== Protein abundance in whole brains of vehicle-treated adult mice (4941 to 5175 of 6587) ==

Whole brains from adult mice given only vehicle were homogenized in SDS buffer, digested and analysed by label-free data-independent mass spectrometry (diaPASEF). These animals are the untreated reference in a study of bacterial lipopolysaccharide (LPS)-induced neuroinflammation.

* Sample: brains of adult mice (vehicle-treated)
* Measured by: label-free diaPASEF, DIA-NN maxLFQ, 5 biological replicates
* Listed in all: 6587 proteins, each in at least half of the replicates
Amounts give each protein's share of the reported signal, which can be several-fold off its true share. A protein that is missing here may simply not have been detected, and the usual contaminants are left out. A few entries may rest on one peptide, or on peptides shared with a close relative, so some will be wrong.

{"rank": 4941, "gene_name": "Dapk1", "protein_name": "Death-associated protein kinase 1", "amount (ppm)": 12}
{"rank": 4942, "gene_name": "Itga5", "protein_name": "Integrin alpha-5", "amount (ppm)": 12}
{"rank": 4943, "gene_name": "Pik3ap1", "protein_name": "Phosphoinositide 3-kinase adapter protein 1", "amount (ppm)": 12}
{"rank": 4944, "gene_name": "Ggact", "protein_name": "Gamma-glutamylaminecyclotransferase", "amount (ppm)": 12}
{"rank": 4945, "gene_name": "Gfm2", "protein_name": "Ribosome-releasing factor 2, mitochondrial", "amount (ppm)": 12}
{"rank": 4946, "gene_name": "Ctc1", "protein_name": "CST complex subunit CTC1", "amount (ppm)": 12}
{"rank": 4947, "gene_name": "Anpep", "protein_name": "Aminopeptidase N", "amount (ppm)": 12}
{"rank": 4948, "gene_name": "Bud31", "protein_name": "Protein BUD31 homolog", "amount (ppm)": 12}
{"rank": 4949, "gene_name": "Thoc2", "protein_name": "THO complex subunit 2", "amount (ppm)": 12}
{"rank": 4950, "gene_name": "Med4", "protein_name": "Mediator of RNA polymerase II transcription subunit 4", "amount (ppm)": 12}
{"rank": 4951, "gene_name": "Serping1", "protein_name": "Plasma protease C1 inhibitor", "amount (ppm)": 12}
{"rank": 4952, "gene_name": "Man2a2", "protein_name": "Alpha-mannosidase 2x", "amount (ppm)": 12}
{"rank": 4953, "gene_name": "Insr", "protein_name": "Insulin receptor", "amount (ppm)": 12}
{"rank": 4954, "gene_name": "Q8R092", "protein_name": "Protein C1orf43 homolog", "amount (ppm)": 12}
{"rank": 4955, "gene_name": "Mecp2", "protein_name": "Methyl-CpG-binding protein 2", "amount (ppm)": 12}
{"rank": 4956, "gene_name": "Ctdp1", "protein_name": "RNA polymerase II subunit A C-terminal domain phosphatase", "amount (ppm)": 12}
{"rank": 4957, "gene_name": "Cdadc1", "protein_name": "Cytidine and dCMP deaminase domain-containing protein 1", "amount (ppm)": 12}
{"rank": 4958, "gene_name": "Pou3f1/Pou3f2/Pou3f3", "protein_name": "POU domain, class 3, transcription factor 1", "amount (ppm)": 12}
{"rank": 4959, "gene_name": "Nemf", "protein_name": "Ribosome quality control complex subunit NEMF", "amount (ppm)": 12}
{"rank": 4960, "gene_name": "Nxf1", "protein_name": "Nuclear RNA export factor 1", "amount (ppm)": 12}
{"rank": 4961, "gene_name": "Rtn4rl1", "protein_name": "Reticulon-4 receptor-like 1", "amount (ppm)": 12}
{"rank": 4962, "gene_name": "Snx9", "protein_name": "Sorting nexin-9", "amount (ppm)": 12}
{"rank": 4963, "gene_name": "Kctd6", "protein_name": "BTB/POZ domain-containing protein KCTD6", "amount (ppm)": 12}
{"rank": 4964, "gene_name": "Tmem119", "protein_name": "Transmembrane protein 119", "amount (ppm)": 12}
{"rank": 4965, "gene_name": "Nek7", "protein_name": "Serine/threonine-protein kinase Nek7", "amount (ppm)": 12}
{"rank": 4966, "gene_name": "Psmb8", "protein_name": "Proteasome subunit beta type-8", "amount (ppm)": 12}
{"rank": 4967, "gene_name": "Sap130", "protein_name": "Histone deacetylase complex subunit SAP130", "amount (ppm)": 12}
{"rank": 4968, "gene_name": "P4htm", "protein_name": "Transmembrane prolyl 4-hydroxylase", "amount (ppm)": 12}
{"rank": 4969, "gene_name": "Arap2", "protein_name": "Arf-GAP with Rho-GAP domain, ANK repeat and PH domain-containing protein 2", "amount (ppm)": 12}
{"rank": 4970, "gene_name": "Exosc2", "protein_name": "Exosome complex component RRP4", "amount (ppm)": 12}
{"rank": 4971, "gene_name": "Fut8", "protein_name": "Alpha-(1,6)-fucosyltransferase", "amount (ppm)": 12}
{"rank": 4972, "gene_name": "Mad1l1", "protein_name": "Mitotic spindle assembly checkpoint protein MAD1", "amount (ppm)": 12}
{"rank": 4973, "gene_name": "Sh3rf1", "protein_name": "E3 ubiquitin-protein ligase SH3RF1", "amount (ppm)": 12}
{"rank": 4974, "gene_name": "Rnf213", "protein_name": "E3 ubiquitin-protein ligase RNF213", "amount (ppm)": 12}
{"rank": 4975, "gene_name": "Tbk1", "protein_name": "Serine/threonine-protein kinase TBK1", "amount (ppm)": 12}
{"rank": 4976, "gene_name": "Cyp2s1", "protein_name": "Cytochrome P450 2S1", "amount (ppm)": 12}
{"rank": 4977, "gene_name": "Mavs", "protein_name": "Mitochondrial antiviral-signaling protein", "amount (ppm)": 12}
{"rank": 4978, "gene_name": "Mrpl43", "protein_name": "Large ribosomal subunit protein mL43", "amount (ppm)": 12}
{"rank": 4979, "gene_name": "Mapk4", "protein_name": "Mitogen-activated protein kinase 4", "amount (ppm)": 12}
{"rank": 4980, "gene_name": "Itpr3", "protein_name": "Inositol 1,4,5-trisphosphate-gated calcium channel ITPR3", "amount (ppm)": 12}
{"rank": 4981, "gene_name": "Nlgn1", "protein_name": "Neuroligin-1", "amount (ppm)": 12}
{"rank": 4982, "gene_name": "Elfn1", "protein_name": "Protein ELFN1", "amount (ppm)": 12}
{"rank": 4983, "gene_name": "Fermt3", "protein_name": "Fermitin family homolog 3", "amount (ppm)": 12}
{"rank": 4984, "gene_name": "Rbck1", "protein_name": "RanBP-type and C3HC4-type zinc finger-containing protein 1", "amount (ppm)": 12}
{"rank": 4985, "gene_name": "Emc10", "protein_name": "ER membrane protein complex subunit 10", "amount (ppm)": 12}
{"rank": 4986, "gene_name": "S1pr1", "protein_name": "Sphingosine 1-phosphate receptor 1", "amount (ppm)": 12}
{"rank": 4987, "gene_name": "Tubgcp4", "protein_name": "Gamma-tubulin complex component 4", "amount (ppm)": 12}
{"rank": 4988, "gene_name": "Mlip", "protein_name": "Muscular LMNA-interacting protein", "amount (ppm)": 12}
{"rank": 4989, "gene_name": "Rbsn", "protein_name": "Rabenosyn-5", "amount (ppm)": 12}
{"rank": 4990, "gene_name": "Sympk", "protein_name": "Symplekin", "amount (ppm)": 12}
{"rank": 4991, "gene_name": "Nt5dc2", "protein_name": "5'-nucleotidase domain containing 2", "amount (ppm)": 12}
{"rank": 4992, "gene_name": "Ddrgk1", "protein_name": "DDRGK domain-containing protein 1", "amount (ppm)": 12}
{"rank": 4993, "gene_name": "Nup98", "protein_name": "Nuclear pore complex protein Nup98-Nup96", "amount (ppm)": 12}
{"rank": 4994, "gene_name": "Abhd3", "protein_name": "Phospholipase ABHD3", "amount (ppm)": 12}
{"rank": 4995, "gene_name": "R3hdm2", "protein_name": "R3H domain-containing protein 2", "amount (ppm)": 12}
{"rank": 4996, "gene_name": "Vcpkmt", "protein_name": "Protein N-lysine methyltransferase METTL21D", "amount (ppm)": 12}
{"rank": 4997, "gene_name": "Plek", "protein_name": "Pleckstrin", "amount (ppm)": 12}
{"rank": 4998, "gene_name": "Hcn2", "protein_name": "Potassium/sodium hyperpolarization-activated cyclic nucleotide-gated channel 2", "amount (ppm)": 12}
{"rank": 4999, "gene_name": "Maged2", "protein_name": "Melanoma-associated antigen D1", "amount (ppm)": 12}
{"rank": 5000, "gene_name": "Ndufaf3", "protein_name": "NADH dehydrogenase [ubiquinone] 1 alpha subcomplex assembly factor 3", "amount (ppm)": 12}
{"rank": 5001, "gene_name": "Lims1", "protein_name": "LIM and senescent cell antigen-like-containing domain protein 1", "amount (ppm)": 12}
{"rank": 5002, "gene_name": "Cnot10", "protein_name": "CCR4-NOT transcription complex subunit 10", "amount (ppm)": 11}
{"rank": 5003, "gene_name": "Rbm24", "protein_name": "RNA-binding protein 24", "amount (ppm)": 11}
{"rank": 5004, "gene_name": "Mgrn1", "protein_name": "E3 ubiquitin-protein ligase MGRN1", "amount (ppm)": 11}
{"rank": 5005, "gene_name": "Hebp2", "protein_name": "Heme-binding protein 2", "amount (ppm)": 11}
{"rank": 5006, "gene_name": "Ablim2", "protein_name": "Actin-binding LIM protein 2", "amount (ppm)": 11}
{"rank": 5007, "gene_name": "Kptn", "protein_name": "KICSTOR complex protein kaptin", "amount (ppm)": 11}
{"rank": 5008, "gene_name": "Ociad1", "protein_name": "OCIA domain-containing protein 1", "amount (ppm)": 11}
{"rank": 5009, "gene_name": "Epha6", "protein_name": "Ephrin type-A receptor 6", "amount (ppm)": 11}
{"rank": 5010, "gene_name": "Tenm2", "protein_name": "Teneurin-2", "amount (ppm)": 11}
{"rank": 5011, "gene_name": "Yy1", "protein_name": "Transcriptional repressor protein YY1", "amount (ppm)": 11}
{"rank": 5012, "gene_name": "Fam185a", "protein_name": "Protein FAM185A", "amount (ppm)": 11}
{"rank": 5013, "gene_name": "Brd2", "protein_name": "Bromodomain-containing protein 2", "amount (ppm)": 11}
{"rank": 5014, "gene_name": "Ddx20", "protein_name": "Probable ATP-dependent RNA helicase DDX20", "amount (ppm)": 11}
{"rank": 5015, "gene_name": "Dbr1", "protein_name": "Lariat debranching enzyme", "amount (ppm)": 11}
{"rank": 5016, "gene_name": "Kdm1a", "protein_name": "Lysine-specific histone demethylase 1A", "amount (ppm)": 11}
{"rank": 5017, "gene_name": "Zcchc8", "protein_name": "Zinc finger CCHC domain-containing protein 8", "amount (ppm)": 11}
{"rank": 5018, "gene_name": "Dnajc16", "protein_name": "DnaJ homolog subfamily C member 16", "amount (ppm)": 11}
{"rank": 5019, "gene_name": "Pla2g6", "protein_name": "85/88 kDa calcium-independent phospholipase A2", "amount (ppm)": 11}
{"rank": 5020, "gene_name": "Adck1", "protein_name": "AarF domain-containing protein kinase 1", "amount (ppm)": 11}
{"rank": 5021, "gene_name": "Hdac3", "protein_name": "Histone deacetylase 3", "amount (ppm)": 11}
{"rank": 5022, "gene_name": "Tmem109", "protein_name": "Voltage-gated monoatomic cation channel TMEM109", "amount (ppm)": 11}
{"rank": 5023, "gene_name": "Q8C0X8", "protein_name": "Sperm motility kinase X", "amount (ppm)": 11}
{"rank": 5024, "gene_name": "Ube2v2", "protein_name": "Ubiquitin-conjugating enzyme E2 variant 2", "amount (ppm)": 11}
{"rank": 5025, "gene_name": "Mrps26", "protein_name": "Small ribosomal subunit protein mS26", "amount (ppm)": 11}
{"rank": 5026, "gene_name": "Sphkap", "protein_name": "A-kinase anchor protein SPHKAP", "amount (ppm)": 11}
{"rank": 5027, "gene_name": "Kdm3b", "protein_name": "Lysine-specific demethylase 3B", "amount (ppm)": 11}
{"rank": 5028, "gene_name": "Tdrd7", "protein_name": "Tudor domain-containing protein 7", "amount (ppm)": 11}
{"rank": 5029, "gene_name": "Rab33a", "protein_name": "Ras-related protein Rab-33A", "amount (ppm)": 11}
{"rank": 5030, "gene_name": "Glcci1", "protein_name": "Glucocorticoid-induced transcript 1 protein", "amount (ppm)": 11}
{"rank": 5031, "gene_name": "Cmc1", "protein_name": "COX assembly mitochondrial protein homolog", "amount (ppm)": 11}
{"rank": 5032, "gene_name": "Nup54", "protein_name": "Nuclear pore complex protein Nup54", "amount (ppm)": 11}
{"rank": 5033, "gene_name": "Tpbg", "protein_name": "Trophoblast glycoprotein", "amount (ppm)": 11}
{"rank": 5034, "gene_name": "Stim2", "protein_name": "Stromal interaction molecule 2", "amount (ppm)": 11}
{"rank": 5035, "gene_name": "Fchsd2", "protein_name": "F-BAR and double SH3 domains protein 2", "amount (ppm)": 11}
{"rank": 5036, "gene_name": "Slc30a9", "protein_name": "Proton-coupled zinc antiporter SLC30A9, mitochondrial", "amount (ppm)": 11}
{"rank": 5037, "gene_name": "Hbb-y", "protein_name": "Hemoglobin subunit epsilon-Y2", "amount (ppm)": 11}
{"rank": 5038, "gene_name": "Kcnh1", "protein_name": "Voltage-gated delayed rectifier potassium channel KCNH1", "amount (ppm)": 11}
{"rank": 5039, "gene_name": "Asb6", "protein_name": "Ankyrin repeat and SOCS box protein 6", "amount (ppm)": 11}
{"rank": 5040, "gene_name": "Cert1", "protein_name": "Ceramide transfer protein", "amount (ppm)": 11}
{"rank": 5041, "gene_name": "Kctd21", "protein_name": "BTB/POZ domain-containing protein KCTD21", "amount (ppm)": 11}
{"rank": 5042, "gene_name": "Miga1", "protein_name": "Mitoguardin 1", "amount (ppm)": 11}
{"rank": 5043, "gene_name": "Map3k4", "protein_name": "Mitogen-activated protein kinase kinase kinase 4", "amount (ppm)": 11}
{"rank": 5044, "gene_name": "Acot5", "protein_name": "Acyl-coenzyme A thioesterase 5", "amount (ppm)": 11}
{"rank": 5045, "gene_name": "Pbrm1", "protein_name": "Protein polybromo-1", "amount (ppm)": 11}
{"rank": 5046, "gene_name": "Ngb", "protein_name": "Neuroglobin", "amount (ppm)": 11}
{"rank": 5047, "gene_name": "C4b", "protein_name": "Complement C4-B", "amount (ppm)": 11}
{"rank": 5048, "gene_name": "Ogfod2", "protein_name": "2-oxoglutarate and iron-dependent oxygenase domain-containing protein 2", "amount (ppm)": 11}
{"rank": 5049, "gene_name": "Bltp1", "protein_name": "Bridge-like lipid transfer protein family member 1", "amount (ppm)": 11}
{"rank": 5050, "gene_name": "Pde4d", "protein_name": "3',5'-cyclic-AMP phosphodiesterase 4D", "amount (ppm)": 11}
{"rank": 5051, "gene_name": "Pam16", "protein_name": "Mitochondrial import inner membrane translocase subunit TIM16", "amount (ppm)": 11}
{"rank": 5052, "gene_name": "F2", "protein_name": "Prothrombin", "amount (ppm)": 11}
{"rank": 5053, "gene_name": "Telo2", "protein_name": "Telomere length regulation protein TEL2 homolog", "amount (ppm)": 11}
{"rank": 5054, "gene_name": "Olfm2", "protein_name": "Noelin-2", "amount (ppm)": 11}
{"rank": 5055, "gene_name": "Zc3h4", "protein_name": "Zinc finger CCCH domain-containing protein 4", "amount (ppm)": 11}
{"rank": 5056, "gene_name": "Srek1", "protein_name": "Splicing regulatory glutamine/lysine-rich protein 1", "amount (ppm)": 11}
{"rank": 5057, "gene_name": "Smpdl3b", "protein_name": "Acid sphingomyelinase-like phosphodiesterase 3b", "amount (ppm)": 11}
{"rank": 5058, "gene_name": "Gabrd", "protein_name": "Gamma-aminobutyric acid receptor subunit delta", "amount (ppm)": 11}
{"rank": 5059, "gene_name": "Pdlim3", "protein_name": "PDZ and LIM domain protein 3", "amount (ppm)": 11}
{"rank": 5060, "gene_name": "Nr3c1", "protein_name": "Glucocorticoid receptor", "amount (ppm)": 11}
{"rank": 5061, "gene_name": "Ppp1r37", "protein_name": "Protein phosphatase 1 regulatory subunit 37", "amount (ppm)": 11}
{"rank": 5062, "gene_name": "Fgfr1", "protein_name": "Fibroblast growth factor receptor 1", "amount (ppm)": 11}
{"rank": 5063, "gene_name": "Slc25a51", "protein_name": "Mitochondrial nicotinamide adenine dinucleotide transporter SLC25A51", "amount (ppm)": 11}
{"rank": 5064, "gene_name": "Dnajb6", "protein_name": "DnaJ homolog subfamily B member 6", "amount (ppm)": 11}
{"rank": 5065, "gene_name": "Tfam", "protein_name": "Transcription factor A, mitochondrial", "amount (ppm)": 11}
{"rank": 5066, "gene_name": "Abcb1a", "protein_name": "ATP-dependent translocase ABCB1", "amount (ppm)": 11}
{"rank": 5067, "gene_name": "Rapgef5", "protein_name": "Rap guanine nucleotide exchange factor 5", "amount (ppm)": 11}
{"rank": 5068, "gene_name": "Gdap2", "protein_name": "Ganglioside-induced differentiation-associated protein 2", "amount (ppm)": 11}
{"rank": 5069, "gene_name": "Alkbh5", "protein_name": "RNA demethylase ALKBH5", "amount (ppm)": 11}
{"rank": 5070, "gene_name": "Parp1", "protein_name": "Poly [ADP-ribose] polymerase 1", "amount (ppm)": 11}
{"rank": 5071, "gene_name": "Plod3", "protein_name": "Multifunctional procollagen lysine hydroxylase and glycosyltransferase LH3", "amount (ppm)": 11}
{"rank": 5072, "gene_name": "Deptor", "protein_name": "DEP domain-containing mTOR-interacting protein", "amount (ppm)": 11}
{"rank": 5073, "gene_name": "Mgat5", "protein_name": "Alpha-1,6-mannosylglycoprotein 6-beta-N-acetylglucosaminyltransferase A", "amount (ppm)": 11}
{"rank": 5074, "gene_name": "Ppfia1", "protein_name": "Ppfia1 protein", "amount (ppm)": 11}
{"rank": 5075, "gene_name": "Ptprr", "protein_name": "Receptor-type tyrosine-protein phosphatase R", "amount (ppm)": 11}
{"rank": 5076, "gene_name": "Alg11", "protein_name": "GDP-Man:Man(3)GlcNAc(2)-PP-Dol alpha-1,2-mannosyltransferase", "amount (ppm)": 11}
{"rank": 5077, "gene_name": "Znf598", "protein_name": "E3 ubiquitin-protein ligase ZNF598", "amount (ppm)": 11}
{"rank": 5078, "gene_name": "Cdc27", "protein_name": "Cell division cycle protein 27 homolog", "amount (ppm)": 11}
{"rank": 5079, "gene_name": "Gne", "protein_name": "Bifunctional UDP-N-acetylglucosamine 2-epimerase/N-acetylmannosamine kinase", "amount (ppm)": 11}
{"rank": 5080, "gene_name": "Klhdc9", "protein_name": "Kelch domain-containing protein 9", "amount (ppm)": 11}
{"rank": 5081, "gene_name": "S100a9", "protein_name": "Protein S100-A9", "amount (ppm)": 11}
{"rank": 5082, "gene_name": "Prkd1", "protein_name": "Serine/threonine-protein kinase D1", "amount (ppm)": 11}
{"rank": 5083, "gene_name": "Mme", "protein_name": "Neprilysin", "amount (ppm)": 11}
{"rank": 5084, "gene_name": "Ptgs1", "protein_name": "Prostaglandin G/H synthase 1", "amount (ppm)": 11}
{"rank": 5085, "gene_name": "Pcna", "protein_name": "Proliferating cell nuclear antigen", "amount (ppm)": 11}
{"rank": 5086, "gene_name": "Ybx3", "protein_name": "Y-box-binding protein 3", "amount (ppm)": 11}
{"rank": 5087, "gene_name": "Nop56", "protein_name": "Nucleolar protein 56", "amount (ppm)": 11}
{"rank": 5088, "gene_name": "Dock8/Dock7", "protein_name": "Dedicator of cytokinesis protein 8", "amount (ppm)": 11}
{"rank": 5089, "gene_name": "Gng13", "protein_name": "Guanine nucleotide-binding protein G(I)/G(S)/G(O) subunit gamma-13", "amount (ppm)": 11}
{"rank": 5090, "gene_name": "Ptp4a1", "protein_name": "Protein tyrosine phosphatase type IVA 1", "amount (ppm)": 11}
{"rank": 5091, "gene_name": "Lpin2", "protein_name": "Phosphatidate phosphatase LPIN2", "amount (ppm)": 11}
{"rank": 5092, "gene_name": "Hmgb3", "protein_name": "High mobility group protein B3", "amount (ppm)": 11}
{"rank": 5093, "gene_name": "Smarcb1", "protein_name": "SWI/SNF-related matrix-associated actin-dependent regulator of chromatin subfamily B member 1", "amount (ppm)": 11}
{"rank": 5094, "gene_name": "Tec", "protein_name": "Tyrosine-protein kinase Tec", "amount (ppm)": 11}
{"rank": 5095, "gene_name": "Fam234a", "protein_name": "Protein FAM234A", "amount (ppm)": 11}
{"rank": 5096, "gene_name": "Slc25a23", "protein_name": "Mitochondrial adenyl nucleotide antiporter SLC25A23", "amount (ppm)": 11}
{"rank": 5097, "gene_name": "Fbxl18", "protein_name": "F-box and leucine-rich repeat protein 18", "amount (ppm)": 11}
{"rank": 5098, "gene_name": "Khk", "protein_name": "Ketohexokinase", "amount (ppm)": 11}
{"rank": 5099, "gene_name": "Gprasp1", "protein_name": "G-protein coupled receptor-associated sorting protein 1", "amount (ppm)": 11}
{"rank": 5100, "gene_name": "Cnnm2", "protein_name": "Metal transporter CNNM2", "amount (ppm)": 11}
{"rank": 5101, "gene_name": "Crebbp", "protein_name": "Histone lysine acetyltransferase CREBBP", "amount (ppm)": 11}
{"rank": 5102, "gene_name": "Tmed2", "protein_name": "Transmembrane emp24 domain-containing protein 2", "amount (ppm)": 11}
{"rank": 5103, "gene_name": "Paf1", "protein_name": "RNA polymerase II-associated factor 1 homolog", "amount (ppm)": 11}
{"rank": 5104, "gene_name": "Arap1", "protein_name": "Arf-GAP with Rho-GAP domain, ANK repeat and PH domain-containing protein 1", "amount (ppm)": 11}
{"rank": 5105, "gene_name": "Adi1", "protein_name": "Acireductone dioxygenase", "amount (ppm)": 11}
{"rank": 5106, "gene_name": "Gab2", "protein_name": "GRB2-associated-binding protein 2", "amount (ppm)": 11}
{"rank": 5107, "gene_name": "Kctd10", "protein_name": "BTB/POZ domain-containing adapter for CUL3-mediated RhoA degradation protein 3", "amount (ppm)": 11}
{"rank": 5108, "gene_name": "Gan", "protein_name": "Gigaxonin", "amount (ppm)": 11}
{"rank": 5109, "gene_name": "Tbc1d25", "protein_name": "TBC1 domain family member 25", "amount (ppm)": 11}
{"rank": 5110, "gene_name": "Gjc3", "protein_name": "Gap junction gamma-3 protein", "amount (ppm)": 11}
{"rank": 5111, "gene_name": "Plcxd2", "protein_name": "PI-PLC X domain-containing protein 2", "amount (ppm)": 11}
{"rank": 5112, "gene_name": "Isoc2b", "protein_name": "Isochorismatase domain-containing protein 2B", "amount (ppm)": 11}
{"rank": 5113, "gene_name": "Mfap1a/Mfap1b", "protein_name": "Microfibrillar-associated protein 1A", "amount (ppm)": 11}
{"rank": 5114, "gene_name": "Lrrc7", "protein_name": "Leucine-rich repeat-containing protein 7", "amount (ppm)": 11}
{"rank": 5115, "gene_name": "Znf330", "protein_name": "Zinc finger protein 330", "amount (ppm)": 11}
{"rank": 5116, "gene_name": "Nudt17", "protein_name": "m7GpppN-mRNA hydrolase NUDT17", "amount (ppm)": 11}
{"rank": 5117, "gene_name": "Btf3", "protein_name": "Transcription factor BTF3", "amount (ppm)": 11}
{"rank": 5118, "gene_name": "Spata2", "protein_name": "Spermatogenesis-associated protein 2", "amount (ppm)": 11}
{"rank": 5119, "gene_name": "Sec63", "protein_name": "Translocation protein SEC63 homolog", "amount (ppm)": 11}
{"rank": 5120, "gene_name": "Zkscan16", "protein_name": "Zinc finger with KRAB and SCAN domains 16", "amount (ppm)": 11}
{"rank": 5121, "gene_name": "Ssr1", "protein_name": "Translocon-associated protein subunit alpha", "amount (ppm)": 11}
{"rank": 5122, "gene_name": "Stx5", "protein_name": "Syntaxin-5", "amount (ppm)": 11}
{"rank": 5123, "gene_name": "Dennd5a", "protein_name": "DENN domain-containing protein 5A", "amount (ppm)": 11}
{"rank": 5124, "gene_name": "Coil", "protein_name": "Coilin", "amount (ppm)": 11}
{"rank": 5125, "gene_name": "Efnb1", "protein_name": "Ephrin-B1", "amount (ppm)": 11}
{"rank": 5126, "gene_name": "Fam110b", "protein_name": "Protein FAM110B", "amount (ppm)": 11}
{"rank": 5127, "gene_name": "Tmlhe", "protein_name": "Trimethyllysine dioxygenase, mitochondrial", "amount (ppm)": 11}
{"rank": 5128, "gene_name": "Ddx4/Ddx3y/Ddx3x", "protein_name": "ATP-dependent RNA helicase DDX4", "amount (ppm)": 11}
{"rank": 5129, "gene_name": "Abcd2", "protein_name": "ATP-binding cassette sub-family D member 2", "amount (ppm)": 11}
{"rank": 5130, "gene_name": "Rps6kc1", "protein_name": "Ribosomal protein S6 kinase delta-1", "amount (ppm)": 11}
{"rank": 5131, "gene_name": "Trmt6", "protein_name": "tRNA (adenine(58)-N(1))-methyltransferase non-catalytic subunit TRM6", "amount (ppm)": 11}
{"rank": 5132, "gene_name": "Nelfe", "protein_name": "Negative elongation factor E", "amount (ppm)": 11}
{"rank": 5133, "gene_name": "Gstt2", "protein_name": "Glutathione S-transferase theta-2", "amount (ppm)": 11}
{"rank": 5134, "gene_name": "Mettl9", "protein_name": "Protein-L-histidine N-pros-methyltransferase", "amount (ppm)": 11}
{"rank": 5135, "gene_name": "Gpat4", "protein_name": "Glycerol-3-phosphate acyltransferase 4", "amount (ppm)": 11}
{"rank": 5136, "gene_name": "Pacsin3", "protein_name": "Protein kinase C and casein kinase II substrate protein 3", "amount (ppm)": 11}
{"rank": 5137, "gene_name": "Brd3", "protein_name": "Bromodomain-containing protein 3", "amount (ppm)": 11}
{"rank": 5138, "gene_name": "Xrcc1", "protein_name": "DNA repair protein XRCC1", "amount (ppm)": 11}
{"rank": 5139, "gene_name": "Ergic2", "protein_name": "Endoplasmic reticulum-Golgi intermediate compartment protein 2", "amount (ppm)": 11}
{"rank": 5140, "gene_name": "Trrap", "protein_name": "Transformation/transcription domain-associated protein", "amount (ppm)": 11}
{"rank": 5141, "gene_name": "Derl1", "protein_name": "Derlin-1", "amount (ppm)": 11}
{"rank": 5142, "gene_name": "Igfbp4", "protein_name": "Insulin-like growth factor-binding protein 4", "amount (ppm)": 11}
{"rank": 5143, "gene_name": "Ttc3", "protein_name": "E3 ubiquitin-protein ligase TTC3", "amount (ppm)": 11}
{"rank": 5144, "gene_name": "Rcbtb1", "protein_name": "RCC1 and BTB domain-containing protein 1", "amount (ppm)": 11}
{"rank": 5145, "gene_name": "Commd4", "protein_name": "COMM domain-containing protein 4", "amount (ppm)": 11}
{"rank": 5146, "gene_name": "Lamb2", "protein_name": "Laminin subunit beta-2", "amount (ppm)": 11}
{"rank": 5147, "gene_name": "Dtx3l", "protein_name": "E3 ubiquitin-protein ligase DTX3L", "amount (ppm)": 11}
{"rank": 5148, "gene_name": "Lmcd1", "protein_name": "LIM and cysteine-rich domains protein 1", "amount (ppm)": 11}
{"rank": 5149, "gene_name": "Or13a18", "protein_name": "Olfactory receptor", "amount (ppm)": 11}
{"rank": 5150, "gene_name": "Stat2", "protein_name": "Signal transducer and activator of transcription 2", "amount (ppm)": 11}
{"rank": 5151, "gene_name": "Npr2", "protein_name": "Atrial natriuretic peptide receptor 2", "amount (ppm)": 11}
{"rank": 5152, "gene_name": "Hypk", "protein_name": "Huntingtin-interacting protein K", "amount (ppm)": 11}
{"rank": 5153, "gene_name": "Mtmr6", "protein_name": "Phosphatidylinositol-3,5-bisphosphate 3-phosphatase MTMR6", "amount (ppm)": 11}
{"rank": 5154, "gene_name": "Rftn1", "protein_name": "Raftlin", "amount (ppm)": 11}
{"rank": 5155, "gene_name": "Rnase4", "protein_name": "Ribonuclease 4", "amount (ppm)": 11}
{"rank": 5156, "gene_name": "Smim12", "protein_name": "Small integral membrane protein 12", "amount (ppm)": 11}
{"rank": 5157, "gene_name": "Cog3", "protein_name": "Conserved oligomeric Golgi complex subunit 3", "amount (ppm)": 11}
{"rank": 5158, "gene_name": "Foxk2", "protein_name": "Forkhead box protein K2", "amount (ppm)": 11}
{"rank": 5159, "gene_name": "Grin2b", "protein_name": "Glutamate receptor ionotropic, NMDA 2B", "amount (ppm)": 11}
{"rank": 5160, "gene_name": "Q9CWB7", "protein_name": "Glutaredoxin-like protein C5orf63 homolog", "amount (ppm)": 10}
{"rank": 5161, "gene_name": "Golm2", "protein_name": "Protein GOLM2", "amount (ppm)": 10}
{"rank": 5162, "gene_name": "Gdpd5", "protein_name": "Glycerophosphodiester phosphodiesterase domain-containing protein 5", "amount (ppm)": 10}
{"rank": 5163, "gene_name": "Taf15", "protein_name": "TAF15 RNA polymerase II, TATA box binding protein (TBP)-associated factor", "amount (ppm)": 10}
{"rank": 5164, "gene_name": "Scamp2", "protein_name": "Secretory carrier-associated membrane protein 2", "amount (ppm)": 10}
{"rank": 5165, "gene_name": "Cd44", "protein_name": "CD44 antigen", "amount (ppm)": 10}
{"rank": 5166, "gene_name": "Acvr1b", "protein_name": "Activin receptor type-1B", "amount (ppm)": 10}
{"rank": 5167, "gene_name": "Uqcr10", "protein_name": "Cytochrome b-c1 complex subunit 9", "amount (ppm)": 10}
{"rank": 5168, "gene_name": "Kctd13/Kctd10", "protein_name": "BTB/POZ domain-containing adapter for CUL3-mediated RhoA degradation protein 1", "amount (ppm)": 10}
{"rank": 5169, "gene_name": "Cep97", "protein_name": "Centrosomal protein of 97 kDa", "amount (ppm)": 10}
{"rank": 5170, "gene_name": "Tor1a", "protein_name": "Torsin-1A", "amount (ppm)": 10}
{"rank": 5171, "gene_name": "Klhl11", "protein_name": "Kelch-like protein 11", "amount (ppm)": 10}
{"rank": 5172, "gene_name": "Galnt17", "protein_name": "Polypeptide N-acetylgalactosaminyltransferase 17", "amount (ppm)": 10}
{"rank": 5173, "gene_name": "Tbc1d10a", "protein_name": "TBC1 domain family member 10A", "amount (ppm)": 10}
{"rank": 5174, "gene_name": "Parvb", "protein_name": "Beta-parvin", "amount (ppm)": 10}
{"rank": 5175, "gene_name": "Tpk1", "protein_name": "Thiamine pyrophosphokinase 1", "amount (ppm)": 10}